## Fjoh_0403, SusC-like TonB-dependent receptor in Flavobacterium johnsoniae [A5FMY7]

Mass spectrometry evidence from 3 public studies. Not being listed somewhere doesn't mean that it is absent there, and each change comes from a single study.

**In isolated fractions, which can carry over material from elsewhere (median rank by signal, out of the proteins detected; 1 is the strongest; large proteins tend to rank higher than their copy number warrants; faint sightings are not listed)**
cultured cells, outer membrane — #3 of 1800 (1 study)
cultured cells, soluble fraction — #17 of 2400 (1 study)
cultured cells, membranes — #16 of 1700 (2 studies, 3 to 28)
cultured cells, culture medium — #27 of 1200 (1 study)

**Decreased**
membranes of Flavobacterium johnsoniae UW101 bamA depletion strain grown in CYE medium; BamA depletion (aTC removed 6 h) vs BamA induced (with aTC): 3.1-fold (n=3)